## Endogenous peptides in rat spinal cord 21 days after sham knee arthrotomy

Whole spinal cords were collected from rats 21 days after a sham operation in which the knee joint was opened but arthritis was not induced; these animals serve as surgical controls for a rat model of osteoarthritis pain. Tissue was extracted with dilute acid and acetonitrile to precipitate large proteins, leaving naturally occurring peptides that were analysed without enzymatic digestion. Peptides were matched only to rat proteins predicted to carry a secretory signal peptide, and each entry here is the precursor protein from which the detected peptides derive.

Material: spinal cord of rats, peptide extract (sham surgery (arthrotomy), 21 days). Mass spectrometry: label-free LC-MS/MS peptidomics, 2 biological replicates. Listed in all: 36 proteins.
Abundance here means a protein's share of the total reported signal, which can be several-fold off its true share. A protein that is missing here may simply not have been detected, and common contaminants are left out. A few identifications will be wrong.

Secretogranin-2 (Scg2): 14%; Somatostatin (Sst): 12%; ProSAAS (Pcsk1n): 12%; Proenkephalin-A (Penk): 8.1%; Protachykinin-1 (Tac1): 4.5%; Calreticulin (Calr): 3.8%; Gelsolin (Gsn): 3.4%; Creatine kinase U-type, mitochondrial (Ckmt1): 3%; Secretogranin-1 (Chgb): 2.2%; Cystatin-C (Cst3): 2%; Myelin protein P0 (Mpz): 1.5%; Calcitonin (Calca): 1.5%; Serpin H1 (Serpinh1): 1.4%; Neurosecretory protein VGF (Vgf): 1.3%; Pro-thyrotropin-releasing hormone (Trh): 1.1%; Pro-neuropeptide Y (Npy): 1.1%.
Protein disulfide-isomerase (P4hb): 1.1%; Secretogranin-3 (Scg3): 0.97%; Neuroendocrine protein 7B2 (Scg5): 0.83%; Tenascin-R (Tnr): 0.83%; Endoplasmic reticulum resident protein 29 (Erp29): 0.71%; Myelin-associated glycoprotein (Mag): 0.7%; Endoplasmic reticulum chaperone BiP (Hspa5): 0.65%; Protein disulfide-isomerase A3 (Pdia3): 0.63%; Myelin-oligodendrocyte glycoprotein (Mog): 0.59%; Peptidyl-prolyl cis-trans isomerase B (Ppib): 0.54%; Cholecystokinin (Cck): 0.48%, seen in 1 of 2; FXYD domain-containing ion transport regulator 6 (Fxyd6): 0.34%; Thy-1 membrane glycoprotein (Thy1): 0.33%; Tachykinin-3 (Tac3): 0.29%; Chromogranin-A (Chga): 0.26%; Pituitary adenylate cyclase-activating polypeptide (Adcyap1): 0.11%, seen in 1 of 2.
Neurotensin/neuromedin N (Nts): 0.074%; CD99 antigen-like protein 2 (Cd99l2): 0.072%, seen in 1 of 2; Receptor-type tyrosine-protein phosphatase-like N (Ptprn): 0.063%, seen in 1 of 2; Pro-MCH (Pmch): 0.029%, seen in 1 of 2.

Neuropeptide and granin precursors lead the list: secretogranin-2, somatostatin, proSAAS, proenkephalin and protachykinin-1, the source of substance P, are all prominent, as expected for dorsal horn and motor neuron secretory pathways. Values are each precursor's share of the total endogenous peptide signal, not the amount of intact protein, and proteins lacking a signal peptide were not searched.